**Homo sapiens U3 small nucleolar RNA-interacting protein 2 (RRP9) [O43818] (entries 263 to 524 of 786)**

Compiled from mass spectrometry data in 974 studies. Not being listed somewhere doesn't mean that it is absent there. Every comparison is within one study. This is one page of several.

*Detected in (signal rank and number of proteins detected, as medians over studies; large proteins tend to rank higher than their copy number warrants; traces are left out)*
• LS174T cells; no. 1700 of 4700 (2 studies)
• HEK293T cells (Homo sapiens with Severe acute respiratory syndrome coronavirus 2); no. 1800 of 5200 (1 study)
• SK-N-SH cells (Homo sapiens with Japanese encephalitis virus); no. 1400 of 3200 (1 study)
• cervical squamous cell carcinoma cells; no. 2000 of 6300 (1 study)
• SK-MEL-239 cells; no. 1700 of 4700 (1 study)
• stem cell-derived cerebral organoids; no. 1900 of 5600 (1 study)
• PL-21 cells; no. 1900 of 5700 (1 study)
• skeletal muscle fibers; no. 1400 of 3200 (1 study)
• ME-1 cells; no. 1900 of 5800 (1 study)
• DLD-1 cells; no. 1600 of 3800 (9 studies, middle half 1200 to 1700)
• HEK293 cells; no. 2100 of 6500 (40 studies, middle half 1700 to 2400)
• melanoma; no. 2200 of 7400 (2 studies, 1800 to 2600)
• UT-7 cells; no. 2000 of 5900 (1 study)
• EOL-1 cells; no. 2000 of 5900 (1 study)
• pancreatic stellate cells; no. 1700 of 4200 (1 study)
• brain microvascular endothelial cells; no. 1800 of 4900 (5 studies, 1600 to 2100)
• BEAS-2B cells; no. 1900 of 5200 (2 studies, 1500 to 2200)
• HFF-1 cells; no. 2200 of 7200 (2 studies, 1700 to 2700)
• A375R cells; no. 2000 of 5600 (1 study)
• MCF7-TR cells; no. 1500 of 3100 (1 study)
• CCRF-CEM cells; no. 1600 of 3600 (1 study)
• breast tumor; no. 1800 of 4700 (4 studies, 1100 to 2500)
• RMG-1 cells; no. 1300 of 2500 (1 study)
• BT-20 cells; no. 2300 of 8100 (1 study)
• medulloblastoma; no. 2300 of 7700 (2 studies, 2100 to 2500)
• JJN-3 cells; no. 2400 of 8400 (1 study)
• astrocytes (Homo sapiens with Human immunodeficiency virus 1 with Severe acute respiratory syndrome coronavirus 2); no. 2000 of 5600 (1 study)
• neural stem cells; no. 2400 of 8400 (2 studies, 1400 to 3400)
• urothelial tumor cells; no. 1600 of 3700 (1 study)
• SK-BR-3 cells; no. 2000 of 5600 (3 studies, 1200 to 2100)
• Calu-3 cells (Homo sapiens with Severe acute respiratory syndrome coronavirus 2); no. 2300 of 7400 (3 studies, 2100 to 3700)
• SUIT-2 cells; no. 1200 of 2100 (1 study)
• LS1034 cells; no. 2400 of 7900 (1 study)
• NB1 cells; no. 2400 of 8300 (2 studies, 2100 to 2800)
• Patu-T cells; no. 1400 of 2800 (1 study)
• iPSC-derived cardiac cells; no. 2200 of 6800 (1 study)
• HCT-15 cells; no. 2100 of 5900 (2 studies, 1800 to 2300)
• KG-1a cells; no. 2100 of 6000 (1 study)
• HEK293 Flp-In cells; no. 2500 of 8400 (1 study)
• Mono-Mac-6 cells; no. 2100 of 6000 (1 study)
• SK-OV-3 cells; no. 1900 of 4800 (3 studies, 1600 to 2300)
• HPNE cells; no. 1900 of 4900 (1 study)
• BT40 cells; no. 1800 of 4600 (1 study)
• blood outgrowth endothelial cells; no. 2500 of 8300 (1 study)
• SK-N-SH cells (Homo sapiens with West Nile virus); no. 1500 of 3200 (1 study)
• GAMG cells; no. 2300 of 7000 (2 studies, 1400 to 3200)
• H1688 cells; no. 1300 of 2200 (1 study)
• TEX cells; no. 2200 of 6800 (1 study)
• CD34+ bone marrow cells; no. 1800 of 4100 (1 study)
• skin; no. 2000 of 5200 (3 studies, 1400 to 2800)
• KURAMOCHI cells; no. 2000 of 5100 (1 study)
• Kasumi-1 cells; no. 1800 of 4500 (3 studies, 1600 to 2500)
• LM3 cells; no. 2000 of 5300 (1 study)
• HLE-B3 cells; no. 1900 of 4600 (1 study)
• A2780 cells; no. 2400 of 7300 (3 studies, 1400 to 2500)
• urothelial tumoroids; no. 1700 of 3800 (1 study)
• ChiPS4 cells; no. 1700 of 3900 (1 study)
• NCH82 cells; no. 1400 of 2600 (1 study)
• UPMD2 cells; no. 1600 of 3200 (1 study)
• HUVEC; no. 2300 of 6500 (5 studies, 1900 to 3500)
• endothelial colony forming cells; no. 2600 of 8300 (1 study)
• neuroepithelial stem cells; no. 1600 of 3200 (1 study)
• osteoblasts; no. 2400 of 7100 (1 study)
• T47D cells; no. 2100 of 5600 (5 studies, 1800 to 3200)
• LN-18 cells; no. 1300 of 2300 (1 study)
• BT-549 cells; no. 2200 of 5900 (4 studies, 1100 to 2800)
• low-grade serous ovarian carcinoma cell lines; no. 2100 of 5500 (1 study)
• THP-1 cells (Homo sapiens with Semliki Forest virus); no. 2000 of 4900 (1 study)
• colorectal tumor; no. 2600 of 8000 (2 studies, 1900 to 3200)
• ML-2 cells; no. 2200 of 5800 (1 study)
• SW1990 cells; no. 2400 of 7000 (1 study)
• MDA-MB-468 cells; no. 2100 of 5600 (5 studies, 1100 to 2400)
• differentiated neurons; no. 1600 of 3200 (1 study)
• intracellular in epithelial cells (Pseudomonas aeruginosa with Homo sapiens); no. 1900 of 4200 (1 study)
• HSMM-C3 cells; no. 1800 of 4100 (1 study)
• neuroblastoma cells; no. 1800 of 3800 (1 study)
• gingival fibroblasts (Homo sapiens with Human alphaherpesvirus 1); no. 2100 of 5200 (1 study)
• jejunal enteroids; no. 2400 of 6700 (1 study)
• SCC13 cells; no. 1900 of 4400 (1 study)
• MCF-7 cells; no. 2300 of 6400 (19 studies, middle half 1800 to 2500)
• BT-474 cells; no. 2200 of 5600 (3 studies, 1600 to 2800)
• astrocytes (Homo sapiens with Severe acute respiratory syndrome coronavirus 2); no. 2200 of 5600 (1 study)
• SK-N-BE(2) cells; no. 2400 of 6600 (2 studies, 1500 to 3300)
• patient-derived tumoroids; no. 2400 of 6600 (1 study)
• Huh1 cells; no. 2300 of 5900 (2 studies, 2200 to 2300)
• U251 cells; no. 2200 of 5400 (3 studies, 1800 to 2900)
• epidermis; no. 1500 of 2600 (1 study)
• bladder cancer cell lines; no. 2100 of 4900 (1 study)
• midbrain organoids; no. 2300 of 6300 (1 study)
• skin fibroblasts; no. 2000 of 4500 (5 studies, 1700 to 2700)
• pericytes; no. 2400 of 6500 (1 study)
• astrocytes; no. 2000 of 4800 (2 studies, 2000 to 2100)
• BT12 cells; no. 1400 of 2400 (1 study)
• skin tumor; no. 2400 of 6500 (1 study)
• cerebral organoids; no. 2300 of 6100 (7 studies, 1400 to 4900)
• CD4+CCR6+ T cells; no. 2100 of 5000 (1 study)
• foreskin fibroblasts; no. 2500 of 7200 (1 study)
• Capan-2 cells; no. 2100 of 4900 (1 study)
• bone marrow mesenchymal stem cells; no. 2200 of 5500 (2 studies, 1800 to 2700)
• NCI-H1650 cells; no. 1700 of 3300 (1 study)
• H1944 cells; no. 1600 of 2700 (1 study)
• lung adenocarcinoma cells; no. 2500 of 7100 (2 studies, 360 to 4700)
• PEER cells; no. 1800 of 3400 (1 study)
• coronary artery endothelial cells; no. 2100 of 4700 (3 studies, 1900 to 2700)
• glioblastoma cells; no. 2400 of 6400 (5 studies, 2000 to 6200)
• P12-ICHIKAWA cells; no. 1800 of 3300 (1 study)
• HBLAK cells; no. 1500 of 2400 (1 study)
• UPMM3 cells; no. 1700 of 3200 (1 study)
• GP2d cells; no. 2400 of 6200 (1 study)
• dentate gyrus; no. 2100 of 4900 (1 study)
• dermal fibroblasts; no. 2400 of 5900 (5 studies, 2200 to 2700)
• cultured adipocytes; no. 2400 of 6000 (1 study)
• AC16 cells (Homo sapiens with Severe acute respiratory syndrome coronavirus 2); no. 2000 of 4400 (1 study)
• enteroids; no. 2500 of 6300 (1 study)
• luminal progenitor cells; no. 2400 of 5800 (1 study)
• granulosa cells; no. 2200 of 5200 (2 studies, 2100 to 2400)
• iPSC-derived midbrain progenitor cells; no. 2500 of 6700 (1 study)
• SKOV3-IP1 cells; no. 2500 of 6300 (1 study)
• MRC-5 cells (Homo sapiens with Simian adenovirus Y25 with Severe acute respiratory syndrome coronavirus 2); no. 2400 of 5900 (1 study)
• SUP-T1 cells; no. 1600 of 2700 (2 studies, 1500 to 1800)
• esophagus; no. 2400 of 5900 (2 studies, 1600 to 3200)
• fibroblasts (Homo sapiens with Human betaherpesvirus 5); no. 2600 of 6900 (1 study)
• Caki-1 cells; no. 1700 of 2800 (2 studies, 1400 to 1900)
• kidney tubular epithelial cells; no. 3000 of 9200 (1 study)
• IMR-90 cells; no. 2700 of 7500 (1 study)
• ReN-derived astrocytes; no. 1500 of 2300 (1 study)
• induced neurons; no. 2600 of 6700 (4 studies, 1600 to 3400)
• pericytes (Homo sapiens with Human immunodeficiency virus 1 with Severe acute respiratory syndrome coronavirus 2); no. 2600 of 6500 (1 study)
• bone marrow plasma cells; no. 2200 of 4900 (2 studies, 2000 to 2400)
• WM239A cells; no. 2700 of 7200 (1 study)
• A673 cells; no. 2500 of 5900 (2 studies, 2000 to 2900)
• pericytes (Homo sapiens with Severe acute respiratory syndrome coronavirus 2); no. 2600 of 6500 (1 study)
• RPTEC/TERT1 cells; no. 1900 of 3300 (2 studies, 1700 to 2000)
• cholangiocytes; no. 2800 of 7500 (1 study)
• colorectal adenoma; no. 2300 of 5200 (2 studies, 1700 to 3000)
• ACHN cells; no. 1900 of 3400 (1 study)
• Caco-2 cells (Homo sapiens with Severe acute respiratory syndrome coronavirus 2); no. 2300 of 5100 (4 studies, 1500 to 2600)
• 786-O cells; no. 1500 of 2200 (1 study)
• brainstem organoids; no. 1800 of 3000 (1 study)
• kidney organoids; no. 2100 of 4200 (1 study)
• epidermal keratinocytes; no. 1900 of 3400 (2 studies, 1700 to 2100)
• A549 cells (Homo sapiens with Severe acute respiratory syndrome coronavirus 2); no. 2200 of 4500 (3 studies, 1100 to 3300)
• ARPE-19 cells; no. 2700 of 6600 (2 studies, 2500 to 2800)
• low-grade serous ovarian cancer cells; no. 1900 of 3400 (1 study)
• OCI-Ly1 cells; no. 2900 of 7900 (1 study)
• T cells; no. 2200 of 4400 (5 studies, 960 to 2900)
• RCC4 cells; no. 2600 of 6300 (1 study)
• TT cells; no. 3000 of 8100 (1 study)
• MKL-1 cells (Homo sapiens with Merkel cell polyomavirus); no. 2100 of 3900 (1 study)
• ECRF24 cells; no. 1900 of 3300 (1 study)
• OECM-1 cells; no. 2700 of 6700 (1 study)
• amniotic fluid cells; no. 1700 of 2700 (1 study)
• A549-ACE2 cells (Homo sapiens with Severe acute respiratory syndrome-related coronavirus); no. 2500 of 5700 (1 study)
• MRC-5 cells; no. 2300 of 4700 (2 studies, 2000 to 2600)
• epidermis of skin equivalent; no. 2000 of 3700 (1 study)
• umbilical vein endothelial cells; no. 2500 of 5600 (4 studies, 1800 to 2600)
• NCI-H292 cells; no. 2600 of 6000 (1 study)
• AsPC-1 cells; no. 2500 of 5300 (2 studies)
• Ramos cells; no. 2200 of 4200 (3 studies, 1400 to 3000)
• ovarian carcinoma; no. 2300 of 4400 (1 study)
• tumor; no. 2700 of 6200 (1 study)
• SCC-25 cells; no. 1900 of 3300 (1 study)
• A549-ACE2 cells; no. 2600 of 5700 (3 studies, 2400 to 2800)
• MOLT-16 cells; no. 2000 of 3400 (1 study)
• C-28/I2 cells; no. 2100 of 3800 (1 study)
• HFF-1 cells (Homo sapiens with Human betaherpesvirus 5); no. 2400 of 5100 (1 study)
• iPSC-derived myoblasts; no. 2600 of 5700 (1 study)
• naive pluripotent stem cells; no. 2200 of 4300 (1 study)
• fibroblasts (Homo sapiens with Murine respirovirus); no. 2900 of 7300 (1 study)
• lymphoblastoid cells; no. 2100 of 3600 (2 studies, 1400 to 2700)
• cardiac organoids; no. 2500 of 5200 (2 studies, 1600 to 3500)
• ALL-SIL cells; no. 2000 of 3300 (1 study)
• iPSC-derived astrocytes (Homo sapiens with JC polyomavirus); no. 3000 of 7600 (1 study)
• transplanted colon organoids; no. 2400 of 4700 (1 study)
• A549-hACE2 cells (Homo sapiens with Severe acute respiratory syndrome coronavirus 2); no. 2900 of 6700 (1 study)
• iPSC-derived macrophages; no. 3300 of 9100 (1 study)
• olfactory mucosa; no. 2000 of 3300 (1 study)
• memory T cells; no. 2600 of 5500 (1 study)
• MUTZ-3 cells; no. 2300 of 4200 (1 study)
• fibroblasts (Homo sapiens with human cytomegalovirus); no. 2900 of 6600 (1 study)
• iPSC-derived endothelial cells; no. 2900 of 6700 (1 study)
• naive T cells; no. 2600 of 5400 (1 study)
• podocytes; no. 1900 of 2900 (1 study)
• A549-ACE2 cells (Homo sapiens with Severe acute respiratory syndrome coronavirus 2); no. 2700 of 5700 (3 studies, 2400 to 2800)
• ovarian clear cell carcinoma cells; no. 2800 of 6100 (1 study)
• telencephalic organoids; no. 2700 of 5900 (1 study)
• fibroblasts; no. 2900 of 6800 (5 studies, 850 to 3400)
• NCI-H838 cells; no. 2000 of 3100 (1 study)
• NCI-H929 cells; no. 3300 of 8500 (1 study)
• HFFF-TERT fibroblasts (Homo sapiens with Human betaherpesvirus 5); no. 3000 of 7000 (2 studies, 2200 to 3700)
• HFFF-TERT fibroblasts (Homo sapiens with Vaccinia virus); no. 3000 of 6900 (2 studies, 2500 to 3400)
• iPSC-derived cardiomyocyte differentiation culture; no. 2400 of 4400 (1 study)
• HSB-2 cells; no. 2100 of 3300 (1 study)
• 92-1 cells; no. 1900 of 2900 (1 study)
• kidney tubules; no. 2500 of 5000 (1 study)
• OKF6/TERT1 cells; no. 2300 of 4100 (1 study)
• A549-hACE2 cells; no. 2900 of 6700 (1 study)
• HFFF-TERT fibroblasts; no. 3000 of 6900 (2 studies, 2500 to 3500)
• DKFZ-BT40 cells; no. 2700 of 5600 (1 study)
• A431/CCKBR cells; no. 2100 of 3500 (1 study)
• iPSC-derived astrocytes; no. 3000 of 6800 (4 studies, 1200 to 3900)
• HPB-ALL cells; no. 2100 of 3200 (1 study)
• adrenal gland; no. 3000 of 6900 (2 studies, 2200 to 3800)
• endothelial cells; no. 2400 of 4300 (1 study)
• H9 embryonic stem cells; no. 2500 of 4600 (1 study)
• prostate cancer organoids; no. 3100 of 7100 (1 study)
• LGG275 astrocytoma cells; no. 2700 of 5300 (1 study)
• IMR-32 cells; no. 2100 of 3200 (1 study)
• HK-2 cells (Homo sapiens with Severe acute respiratory syndrome coronavirus 2); no. 2400 of 4300 (1 study)
• brain; no. 2900 of 6300 (1 study)
• H1792 cells; no. 2000 of 2900 (1 study)
• THP-1 macrophages; no. 2700 of 5500 (6 studies, 1500 to 4600)
• coronary artery smooth muscle cells; no. 2300 of 4000 (1 study)
• liver metastasis; no. 3100 of 7000 (1 study)
• Caco-2 cells; no. 2900 of 6000 (4 studies, 1600 to 3100)
• WaGa cells (Homo sapiens with Merkel cell polyomavirus); no. 2400 of 4200 (1 study)
• oral squamous cell carcinoma; no. 2500 of 4600 (1 study)
• exocrine pancreas; no. 2800 of 5800 (2 studies, 2500 to 3200)
• skin-derived mast cells; no. 2400 of 4100 (1 study)
• H226 cells; no. 2100 of 3100 (1 study)
• UPMM2 cells; no. 2100 of 3000 (1 study)
• SET-2 cells; no. 2900 of 5900 (1 study)
• intestinal epithelial cell monolayers; no. 2800 of 5500 (1 study)
• Tig120 fibroblasts; no. 2200 of 3500 (1 study)
• differentiated neural progenitor cells; no. 3000 of 5900 (1 study)
• SK-N-BE(2)-C cells; no. 2600 of 4700 (1 study)
• internal thoracic artery endothelial cells; no. 2100 of 3000 (1 study)
• iPSC-derived podocytes; no. 2200 of 3400 (1 study)
• N/TERT keratinocytes; no. 2600 of 4700 (1 study)
• Caki-2 cells; no. 2200 of 3300 (1 study)
• LOUCY cells; no. 2300 of 3600 (1 study)
• stem cell-derived islets; no. 2700 of 4700 (1 study)
• peripheral blood mononuclear cells; no. 3000 of 6100 (4 studies, 1700 to 3800)
• HFFF2 cells; no. 3200 of 6700 (1 study)
• cancer cell lines; no. 3200 of 6900 (2 studies, 2700 to 3800)
• glioblastoma stem cells; no. 2300 of 3400 (1 study)
• pancreas; no. 3100 of 6200 (1 study)
• keratinocytes; no. 2600 of 4200 (4 studies, 1800 to 3000)
• pancreatic neuroendocrine neoplasm; no. 3300 of 7000 (1 study)
• lung; no. 3700 of 8800 (3 studies, 3100 to 5100)
• breast; no. 3200 of 6600 (2 studies, 2300 to 4100)
• placenta barrier model; no. 3300 of 7000 (1 study)
• RPE1 cells; no. 2500 of 3800 (4 studies, 2000 to 3800)
• HPAC cells; no. 3100 of 6100 (1 study)
• thoracic aorta; no. 3300 of 6800 (1 study)
• blastocyst; no. 3000 of 5800 (1 study)
• A-498 cells; no. 3400 of 7400 (1 study)
• lentoid bodies; no. 3700 of 8700 (1 study)
• induced hepatocytes; no. 3100 of 5900 (1 study)
• LM2 cells; no. 3500 of 7400 (1 study)
• hTERT RPE-1 cells; no. 3600 of 7800 (2 studies, 3100 to 4000)
• cancer-associated fibroblasts; no. 3400 of 6700 (2 studies, 2500 to 4200)
• pleura; no. 3000 of 5500 (1 study)
• bronchial epithelial cells; no. 2500 of 3700 (1 study)
• endometrium; no. 2600 of 4000 (1 study)
• monocyte-derived macrophages; no. 3100 of 5700 (4 studies, 2000 to 3600)
• COR-L24 cells; no. 3800 of 8500 (1 study)
• ovarian tumor; no. 3600 of 7300 (3 studies, 2600 to 4300)
• LX-2 cells; no. 3600 of 7300 (2 studies, 3200 to 3900)
• head and neck squamous cell carcinoma tumor; no. 4000 of 9200 (1 study)
• colon; no. 2800 of 4400 (3 studies, 2200 to 3500)
• skull bone marrow; no. 2800 of 4300 (1 study)